== Chlorocebus sabaeus PDS5A PDS5 cohesin associated factor A ==

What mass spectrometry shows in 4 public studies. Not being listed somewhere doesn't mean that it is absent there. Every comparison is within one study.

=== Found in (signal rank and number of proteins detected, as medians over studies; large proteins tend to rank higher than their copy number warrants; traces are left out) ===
Vero E6 cells (Chlorocebus sabaeus with Severe acute respiratory syndrome coronavirus 2)	#430 of 4400 (3 studies, 240 to 940)
COS-7 cells	#1300 of 7900 (1 study)
Vero E6 cells	#1000 of 5100 (2 studies, 920 to 1100)